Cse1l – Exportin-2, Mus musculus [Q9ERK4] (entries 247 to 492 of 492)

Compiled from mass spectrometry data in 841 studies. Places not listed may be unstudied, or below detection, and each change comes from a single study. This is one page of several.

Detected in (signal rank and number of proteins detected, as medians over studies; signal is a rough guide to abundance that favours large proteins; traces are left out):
striatum: #970 of 5100 (9 studies, middle half 660 to 1200)
cortical GFP-negative cells: #860 of 3900 (2 studies, 740 to 970)
hepatocytes: #870 of 3900 (5 studies, 600 to 2700)
hippocampus: #910 of 4200 (43 studies, middle half 700 to 1200)
cancer-associated fibroblasts: #1000 of 5500 (1 study)
cortical projection neurons: #530 of 1400 (1 study)
soleus muscle: #830 of 3500 (8 studies, middle half 510 to 1000)
dorsal root ganglion: #1300 of 7900 (3 studies, 1200 to 2100)
hematopoietic stem cells: #560 of 1500 (3 studies, 520 to 910)
cultured microglia: #1200 of 7000 (1 study)
C2C12 myotubes: #870 of 3700 (4 studies, 230 to 1500)
alveolar macrophages: #900 of 4000 (1 study)
colon epithelium (Mus musculus with Citrobacter rodentium): #1200 of 6300 (1 study)
pancreatic islets: #1100 of 5900 (5 studies, 870 to 2000)
lung: #1100 of 5700 (19 studies, middle half 570 to 1500)
right atrium: #1100 of 5500 (2 studies)
GT1-7 cells: #920 of 3700 (1 study)
inhibitory forebrain neurons: #930 of 3800 (1 study)
tibialis anterior muscle: #680 of 2000 (3 studies, 500 to 900)
left atrium: #1100 of 5300 (2 studies)
pancreatic cancer cells: #1300 of 7100 (1 study)
colon (Mus musculus with Citrobacter rodentium): #1100 of 4700 (1 study)
hematopoietic progenitor cells: #1300 of 6600 (1 study)
submandibular gland: #970 of 3900 (1 study)
skeletal muscle fibers: #670 of 1800 (1 study)
liver: #1100 of 4900 (79 studies, middle half 790 to 1500)
Th17 cells: #1100 of 4600 (2 studies, 490 to 1700)
subcutaneous adipose tissue: #1300 of 6200 (2 studies, 930 to 1600)
tendon: #880 of 3000 (2 studies, 86 to 1700)
Hepa 1-6 cells: #1300 of 6100 (2 studies, 980 to 1600)
cardiac endothelial cells: #760 of 2100 (1 study)
cortical thymic epithelial cells: #900 of 2900 (1 study)
RIL-175 cells: #720 of 1900 (1 study)
ascites: #640 of 1500 (2 studies, 610 to 670)
brainstem: #1200 of 5000 (2 studies, 1000 to 1400)
calvarial osteoblasts: #1200 of 4800 (1 study)
neuroblastoma tumor: #1600 of 8200 (2 studies, 460 to 2600)
sublingual gland: #1100 of 3900 (1 study)
adipose tissue: #1400 of 6500 (1 study)
caudate putamen: #660 of 1500 (1 study)
LSK hematopoietic stem and progenitor cells: #680 of 1500 (1 study)
intestine: #1500 of 7600 (3 studies, 990 to 1700)
stomach: #1600 of 7700 (3 studies, 780 to 1600)
muscle-tendon junction: #1100 of 3400 (1 study)
Paneth cells: #1200 of 4600 (1 study)
pancreas: #1500 of 7000 (3 studies, 780 to 2300)
heart: #1200 of 4000 (28 studies, middle half 650 to 1500)
small intestine: #1400 of 6000 (2 studies, 1100 to 1700)
thoracic aorta: #1600 of 7900 (1 study)
bone marrow-derived dendritic cells: #1000 of 2900 (2 studies, 790 to 1200)
C2C12 myoblasts: #770 of 1700 (1 study)
skin: #960 of 2700 (3 studies, 580 to 1200)
synovial fluid: #830 of 2000 (1 study)
glomerulus: #1200 of 4200 (5 studies, 340 to 2700)
cultured hippocampal neurons: #1300 of 4400 (1 study)
back skin dermis: #830 of 1900 (1 study)
Paneth cells (Mus musculus with Salmonella enterica): #1300 of 4600 (1 study)
left ventricle: #1300 of 4700 (6 studies, 880 to 1400)
cecum: #1200 of 4200 (1 study)
saliva: #1000 of 2700 (1 study)
visceral adipose tissue: #1500 of 6300 (2 studies, 1500 to 1600)
large intestine: #1700 of 7300 (1 study)
right ventricle: #1400 of 4800 (4 studies, 860 to 1400)
sperm: #1300 of 4200 (3 studies, 980 to 1500)
brain endothelial cells: #1300 of 4300 (5 studies, 470 to 1700)
sciatic nerve: #1500 of 5500 (6 studies, 390 to 1800)
spinal cord: #1200 of 3300 (5 studies, 85 to 1600)
subcutaneous white adipose tissue: #1700 of 6100 (3 studies, 930 to 1800)
monocytic MDSCs: #920 of 1900 (1 study)
small intestine epithelium: #1400 of 4200 (2 studies, 1300 to 1500)
cone photoreceptors: #720 of 1100 (1 study)
brown adipose tissue: #1500 of 4500 (10 studies, middle half 650 to 2000)
lacrimal gland: #840 of 1500 (1 study)
epididymal white adipose tissue: #1700 of 5500 (4 studies, 760 to 2000)
trachea: #810 of 1300 (1 study)
blood plasma: #860 of 1400 (3 studies, 180 to 970)
dentate gyrus: #1400 of 3800 (2 studies, 1100 to 1800)
gonadal adipose tissue: #1900 of 6400 (1 study)
ear dermis: #1100 of 2000 (1 study)
aorta: #1500 of 4000 (4 studies, 1200 to 2400)
bone marrow-derived dendritic cells (Mus musculus with Murine coronavirus): #1200 of 2600 (1 study)
kidney abscess (Mus musculus with Staphylococcus aureus): #1200 of 2100 (1 study)
dorsal root ganglion macrophages: #1100 of 1900 (1 study)
type II pneumocytes: #1100 of 1600 (1 study)
aortic arch: #1100 of 1700 (1 study)
cerebrospinal fluid: #1500 of 2800 (1 study)
cerebral microvessels: #1300 of 2300 (1 study)
prostate: #1600 of 3100 (2 studies, 1500 to 1700)
primary hepatocytes: #2100 of 4900 (2 studies, 1700 to 2400)
astrocytes: #2400 of 6800 (2 studies, 1800 to 3100)
nucleus pulposus: #2000 of 4300 (1 study)
abscess interface (Mus musculus with Staphylococcus aureus): #1500 of 2200 (1 study)
Purkinje cells: #1800 of 2600 (1 study)
liver-recruited macrophages: #3200 of 4600 (1 study)

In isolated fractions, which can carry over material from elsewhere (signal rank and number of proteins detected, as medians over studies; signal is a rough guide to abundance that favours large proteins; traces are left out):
bone marrow neutrophils, neutrophil extracellular traps (Mus musculus with SFTS virus): #10 of 4200 (1 study)
bone marrow neutrophils, neutrophil extracellular traps: #14 of 4600 (1 study)
embryonic stem cells, mitotic chromosomes: #20 of 3100 (1 study)
retina outer nuclear layer, outer nuclear layer: #22 of 3200 (1 study)
RAW264.7 cells, phagosomes: #29 of 2800 (1 study)
cortical neurons, membranes: #40 of 1900 (1 study)
skeletal muscle, insoluble fraction: #51 of 1800 (1 study)
cortical cultures, culture medium (Mus musculus with Human alphaherpesvirus 1): #64 of 2600 (1 study)
embryonic stem cells, cytosol: #86 of 3300 (1 study)
retina photoreceptor segments, photoreceptor segments: #87 of 3000 (1 study)
frontal cortex, synaptosomes: #95 of 3000 (1 study)
splenic dendritic cells, plasma membrane: #65 of 1400 (1 study)
embryonic stem cells, chromatin: #100 of 3500 (5 studies, 28 to 1000)
cortical cultures, culture medium: #97 of 2500 (1 study)
epiblast stem cells, chromatin: #130 of 4000 (1 study)
early differentiated embryonic stem cells, chromatin: #140 of 4200 (1 study)
hippocampus, P2 membrane fraction: #110 of 2900 (1 study)
gastrocnemius muscle, soluble fraction: #170 of 4300 (1 study)
cerebral cortex, cytosol: #290 of 8200 (1 study)
SCLC cells, extracellular vesicles: #160 of 2300 (1 study)
MH-S cells, extracellular vesicles: #230 of 4300 (1 study)
M1 myeloid leukemia cells, cell surface: #110 of 990 (1 study)
hippocampus, cytosol: #320 of 7800 (1 study)
brain endothelial cells, extracellular vesicles: #260 of 4900 (1 study)
induced regulatory T cells, cell surface: #180 of 2400 (1 study)
RAW264.7 cells, culture medium: #100 of 680 (1 study)
MC38 cells, culture medium: #170 of 1800 (1 study)
mesothelial cells, cytosol: #270 of 4200 (1 study)
bone marrow, cytoplasm: #380 of 7300 (1 study)
hepatic stellate cells, cytosol: #250 of 3100 (1 study)
Melan-a cells, culture medium: #140 of 850 (1 study)
small intestinal epithelial cells, cytosol: #330 of 4900 (1 study)
neocortex, 80S ribosomes: #220 of 2200 (1 study)
primary myoblasts, cytoplasm: #290 of 3800 (1 study)
embryonic fibroblasts, cytoplasm: #210 of 2000 (1 study)
C2C12 cells, cytoplasm: #400 of 6900 (1 study)
intestinal organoids, mitochondria: #250 of 2700 (1 study)
pancreas, soluble fraction: #340 of 4000 (1 study)
pancreatic cancer cells, culture medium: #300 of 2800 (1 study)
blood plasma, extracellular vesicles: #230 of 1500 (1 study)
tail tendon, high salt/SDS extract: #140 of 530 (1 study)
bone marrow-derived dendritic cells, phagosomes: #310 of 2300 (1 study)
blood serum, depleted of abundant proteins: #280 of 1700 (2 studies, 220 to 340)
heart, mitochondria: #310 of 2000 (1 study)
lung, extracellular vesicles: #420 of 3600 (1 study)
skeletal muscle, cytosol: #280 of 1500 (1 study)
cytotoxic T cells, extracellular vesicles: #180 of 590 (1 study)
Tm1 cells, culture medium: #220 of 940 (1 study)
TKE2 cells, extracellular vesicles: #260 of 1200 (1 study)
retina, membranes: #400 of 2600 (2 studies, 210 to 580)
MIN6 cells, extracellular vesicles: #260 of 1100 (1 study)
brain, nucleus: #480 of 3100 (1 study)
cerebral cortex, synaptoneurosomes: #810 of 8600 (1 study)
splenic dendritic cells, intracellular compartment: #340 of 1500 (1 study)
testis, 80S ribosomes: #340 of 1400 (1 study)
bone marrow c-Kit+ cells, culture medium: #290 of 1000 (1 study)
primary hepatocytes, culture medium: #480 of 2900 (1 study)
E0771 LM2 cells, plasma membrane: #530 of 3300 (1 study)
stem cells, chromatin: #630 of 4300 (1 study)
MC3T3-E1 cells, matrix vesicles: #390 of 1600 (1 study)
liver, nucleus: #520 of 2800 (1 study)
striatum, synaptosomes: #880 of 7800 (1 study)
pluripotent stem cells, chromatin: #740 of 5600 (1 study)
8661 pancreatic cancer cells, culture medium: #510 of 2600 (1 study)
astrocytes, culture medium: #610 of 3400 (1 study)
dermal microvascular endothelial cells, extracellular vesicles: #620 of 3300 (1 study)
9091 pancreatic cancer cells, culture medium: #560 of 2700 (1 study)
embryonic fibroblasts, membranes: #660 of 3700 (1 study)
hepatocytes, culture medium: #400 of 1400 (1 study)
iKras PDAC cells, OOPS organic phase: #600 of 2800 (1 study)
embryonic stem cells, nuclear extract: #670 of 3200 (2 studies, 430 to 910)
brain, synaptic vesicles: #660 of 3100 (1 study)
brain, membranes: #780 of 4000 (2 studies, 480 to 1100)
skeletal muscle, soluble fraction: #690 of 3100 (1 study)
heart, membranes: #780 of 3800 (2 studies, 640 to 920)
liver, cytoplasm: #1100 of 6600 (1 study)
T-cell blasts, exosomes: #780 of 3500 (1 study)
mesothelial cells, membranes: #1000 of 6000 (1 study)
embryonic stem cells, nucleus: #1000 of 5400 (2 studies, 110 to 1900)
cerebral cortex, synaptosomes: #1100 of 6400 (2 studies, 920 to 1300)
inferior colliculus, synaptosome-enriched P2 fraction: #970 of 4700 (1 study)
brain, pericentric heterochromatin: #760 of 2800 (1 study)
bone marrow, membranes: #1300 of 8500 (1 study)
hippocampus, synaptosomes: #920 of 3900 (4 studies, 620 to 1300)
J774 macrophages, light membranes: #890 of 3100 (1 study)
heart left ventricle, soluble fraction: #1200 of 5500 (1 study)
cancer-associated fibroblasts, culture medium: #990 of 3400 (1 study)
brain microvessels, microvascular fragments: #1600 of 9100 (1 study)
GT1-7 cells, light organelle pellet: #1000 of 3500 (1 study)
gonadal white adipocytes, culture medium: #1500 of 6900 (1 study)
C2C12 cells, nucleus: #1600 of 5800 (1 study)
small intestinal epithelial cells, membranes: #1700 of 6400 (1 study)

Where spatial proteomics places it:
cytoplasm: liver

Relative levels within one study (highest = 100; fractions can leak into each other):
liver 100, brain 100, kidney 56
thymus 100, spleen 74, kidney 1, lung 1
brain 100, bone marrow 98, lung 90, spleen 88, down to heart 25
paw skin 100, dorsal root ganglion 62, dorsal spinal cord 52, sciatic nerve 41
fractions of neural stem cells: cytosol 100, whole 58, nucleus 15
fractions of 4T1 cells: large extracellular vesicles 100, blebbisomes 95, small extracellular vesicles 82, 2800 g pellet 69, down to motile vesicles 10

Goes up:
B cells purified from lymph nodes of adult C57BL/6 mice; anti-IgM + anti-CD40 (40 h) vs naive: 1.6× (n=3)
mouse embryonic fibroblasts and early iPSC colonies during reprogramming with Yamanaka factors; day 3 vs day 0 of reprogramming, wild-type: 2× (n=3)
mouse embryonic fibroblasts and early iPSC colonies during reprogramming with Yamanaka factors; day 3 vs day 0 of reprogramming, CYLD-deficient: 1.6× (n=3)
kidney of adult mice; unilateral ureteral obstruction vs sham operation: 1.9× (n=5)
liver of LAP-tTA/tetO-MYC mice; MYC-driven hepatocellular carcinoma (MYC on) vs normal liver (MYC off): 5.6× (n=9)
serum-free conditioned medium of mouse RAW264.7 macrophage cells; DMXAA (4 h) vs DMSO: 1.5× (n=3)
tail tendon of 18-week-old female C57BL/6J mice, high-salt and SDS extract fraction; oim/oim vs wild type, C57BL/6J background: 5.2× (n=3)

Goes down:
conditioned medium of lethally irradiated mouse 3T3-J2 fibroblast feeder cells; low-quality vs standard-quality feeder layer, medium at 16 h: 2.1× (n=3)
CD19+ B cells sorted from lymph nodes of adult C57BL/6 mice; LPS and IL-4 (24 h) vs naive: 1.5× (n=3)
EpCAM+ colonic epithelial cells sorted from distal colon of C57BL/6 mice; wild-type C. rodentium-attached cells (6 dpi) vs uninfected: 1.5× (n=3)
EpCAM+ colonic epithelial cells sorted from distal colon of C57BL/6 mice; CRM12 C. rodentium-attached cells (6 dpi) vs uninfected: 1.6× (n=3)
EpCAM+ colonic epithelial cells sorted from distal colon of C57BL/6 mice; C. rodentium-attached vs non-attached cells, CRM12 infection at 6 dpi: 1.3× (n=3)
mouse embryonic fibroblasts and early iPSC colonies during reprogramming with Yamanaka factors; CYLD-deficient vs wild-type, day 3 of reprogramming: 2.1× (n=3)
mouse embryonic fibroblasts and early iPSC colonies during reprogramming with Yamanaka factors; CYLD-deficient vs wild-type, day 4 of reprogramming: 1.9× (n=3)
ribosome-associated proteins enriched by RAPIDASH from mouse E14 embryonic stem cells vs ribosome-containing sucrose cushion pellet from mouse E14 embryonic stem cells; RAPIDASH eluate vs sucrose cushion pellet: 1.6× (n=3)
gastrocnemius muscle of adult male mice; COX10 knockout vs wild type: 1.7× (n=3)
neutrophils differentiated from mouse Hoxb8 cells for 4 days vs mouse Hoxb8 cell-derived progenitors, before differentiation; day 4 neutrophils vs day 0 progenitors, control cells: 1.6× (n=3)
cultured primary mouse mast cells; IgE and IL-4 vs untreated: 1.6× (n=4)
matrix vesicles isolated from extracellular matrix of MC3T3-E1 mouse osteoblast cultures; day 21 vs day 7 of osteogenic differentiation: 1.6× (n=3)
nucleus pulposus tissue from caudal intervertebral discs of mice; increased flexion loading (Ca3-6) vs normal loading (Ca6-9), in Sdc4 knockout mice: 2.7× (n=3)
primary myoblasts isolated from mouse gastrocnemius muscle and expanded in culture; ERK inhibitor (24 h) vs DMSO: 2.1× (n=3)
serum-free culture medium (secretome) of mouse RAW264.7 macrophages; repeated LPS stimulation (LPS-tolerant) vs single LPS stimulation: 8.3× (n=4)

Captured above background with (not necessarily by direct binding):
immunoprecipitates from adult mouse brain lysates; anti-Gαo immunoprecipitate (GDP-treated lysate) vs control IgG immunoprecipitate: 9× (n=3)
streptavidin pull-downs of biotinylated proteins from BV-2 mouse microglia expressing TurboID alone vs streptavidin pull-downs of biotinylated proteins from untransduced BV-2 mouse microglia; TurboID-expressing cells vs untransduced cells, both with biotin and PBS: 50× (n=3)
Strep-Tactin pull-downs from long-term expanded primary CD4+ T cells of C57BL/6 mice; CD6-Strep-tag pull-down vs untagged wild-type control, both unstimulated: 2.1× (n=5)
Strep-Tactin pull-downs from short-term expanded primary CD4+ T cells of mice; CD5-OST pull-down vs wild-type control pull-down, not stimulated: 270× (n=3)
Strep-Tactin pull-downs from short-term expanded primary CD4+ T cells of mice; CD5-OST pull-down vs wild-type control pull-down, anti-CD3 and anti-CD4 stimulation for 30 s: 170× (n=3)
Strep-Tactin pull-downs from short-term expanded primary CD4+ T cells of mice; CD5-OST pull-down vs wild-type control pull-down, anti-CD3 and anti-CD4 stimulation for 120 s: 95× (n=3)
Strep-Tactin pull-downs from short-term expanded primary CD4+ T cells of mice; CD5-OST pull-down vs wild-type control pull-down, anti-CD3 and anti-CD4 stimulation for 300 s: 120× (n=3)
Strep-Tactin pull-downs from short-term expanded primary CD4+ T cells of mice; CD5-OST pull-down vs wild-type control pull-down, pervanadate for 300 s: 66× (n=3)
Strep-Tactin pull-downs from primary CD4+ T cells of mice; CD2-OST pull-down vs untagged wild-type control, non-stimulated: 30× (n=3)
streptavidin pull-downs of EdU-labelled DNA-bound proteins from murine polyomavirus-infected C57 mouse embryonic fibroblasts; EdU pulse-chase (2 h) vs DMSO control with 2 h chase: 4.7× (n=5)
anti-TET1 ChIP-MS pull-downs from mouse embryonic stem cells grown in serum plus LIF; TET1 pull-down from wild-type cells vs Tet1 knockout cells: 4.2× (n=3)
control-antibody and anti-ESRRB chromatin immunoprecipitates from crosslinked mouse E14 embryonic stem cells; anti-ESRRB IP vs control antibody IP, asynchronous cells: 12× (n=3)
streptavidin pull-downs from mouse embryonic stem cells; ADNP2-Avi-3xFLAG pull-down vs untagged control: 2.2× (n=3)
anti-FLAG pull-downs from conditionally immortalized mouse podocytes (hsMPs) expressing 3XFLAG-tagged protein; 3XFLAG-YAP pull-down vs 3XFLAG-Ruby pull-down: quantified only in YAP bait (n=5)
anti-FLAG pull-downs from conditionally immortalized mouse podocytes (hsMPs) expressing 3XFLAG-tagged protein; 3XFLAG-TAZ pull-down vs 3XFLAG-Ruby pull-down: quantified only in TAZ bait (n=5)
anti-inceptor immunoprecipitates from testis of adult wild-type mice vs anti-IgG isotype control immunoprecipitates from testis of adult wild-type mice; inceptor antibody IP vs isotype control IP: 2.7× (n=6)

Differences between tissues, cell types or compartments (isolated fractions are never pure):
extracellular vesicles from mouse 4T1 breast cancer cells; MoVes vs small EVs: 7.5× lower (n=3)
extracellular vesicles from mouse 4T1 breast cancer cells; MoVes vs large EVs: 12× lower (n=3)
Mus musculus; brain capillary fraction vs whole brain lysate: 6.7× lower (n=4)
Mus musculus; kidney vs brain: 1.8× lower (n=2)
Mus musculus; kidney vs brain: 1.5× lower (n=2)
Mus musculus nuclear extract; kidney vs liver, ZT7: 1.5× lower (n=3)
Mus musculus membranes; lung vs liver: quantified only in Liver untreated (n=3)
Mus musculus nuclear extract; lung vs liver, ZT7: 1.5× lower (n=3)
mouse neural stem cells; nucleus vs whole cell input: 3.7× lower (n=4)
mouse neural stem cells; nucleus vs cytosol: 6.4× lower (n=4)
Mus musculus; outer nuclear layer vs photoreceptor segments, in control mice: 4.1× higher (n=6)
Mus musculus; epithelial cell-enriched fraction vs whole jejunum tissue: 1.8× lower (n=9)
Mus musculus T-cell blasts; TIS vs parental cell lysate: 2.9× lower (n=3)
Mus musculus T-cell blasts; exosomes vs parental cell lysate: 3.6× lower (n=3)
Mus musculus T-cell blasts; TIS vs parental cell lysate: 1.8× lower (n=3)